**Drosophila melanogaster scat (Vacuolar protein sorting-associated protein 54)**

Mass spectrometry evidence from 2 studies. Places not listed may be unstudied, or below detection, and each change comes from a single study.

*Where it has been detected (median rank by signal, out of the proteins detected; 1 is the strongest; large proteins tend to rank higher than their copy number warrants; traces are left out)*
• S2R+ cells | rank 2300 of 4200 (1 study)

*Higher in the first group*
• P. entomophila infection (6 h) vs uninfected, in dissected guts of adult male Drosophila melanogaster: 1.8× (n=5)
• P. entomophila infection (16 h) vs uninfected, in dissected guts of adult male Drosophila melanogaster: 2.1× (n=5)